## Manbal, Mannosidase beta like, Rattus norvegicus

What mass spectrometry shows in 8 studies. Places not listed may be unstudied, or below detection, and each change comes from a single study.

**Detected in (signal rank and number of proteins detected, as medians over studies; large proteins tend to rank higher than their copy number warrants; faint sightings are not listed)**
INS-1E cells	no. 2800 of 10000 (1 study)
R28 cells	no. 2000 of 4200 (1 study)
NR8383 cells	no. 3100 of 6000 (1 study)
cardiomyocytes	no. 2500 of 4000 (1 study)
bone marrow mesenchymal stromal cells	no. 3700 of 7300 (1 study)
glomerulus	no. 3900 of 6200 (1 study)
kidney tubules	no. 4000 of 5900 (1 study)

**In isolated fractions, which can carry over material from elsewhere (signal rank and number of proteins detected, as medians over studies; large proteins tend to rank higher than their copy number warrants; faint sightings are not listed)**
INS-1E cells, membranes	no. 1500 of 9300 (1 study)

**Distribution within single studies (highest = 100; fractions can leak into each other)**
fractions of INS-1E cells: membranes 100, whole 49, nucleus 13

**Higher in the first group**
angiotumoroids of primary rat breast tumor cells co-cultured with adipose-derived microvascular fragments in low-attachment culture vs spheroids of primary rat breast tumor cells grown in low-attachment culture; angiotumoroid (tumor cells plus microvascular fragments) vs tumor cell spheroid: 2.3x (n=4)

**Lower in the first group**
membrane-enriched fraction of rat L6 myoblast cell line differentiated into myotubes; 3 days of differentiation vs undifferentiated myoblasts: 1.4x (n=3)
membrane-enriched fraction of rat L6 myoblast cell line differentiated into myotubes; 7-day myotubes vs undifferentiated myoblasts: 1.7x (n=3)

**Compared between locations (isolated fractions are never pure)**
Rattus norvegicus INS-1E cells; membrane fraction vs total lysate: 1.7x higher (n=3)
Rattus norvegicus INS-1E cells; nucleus vs total lysate: 4x lower (n=3)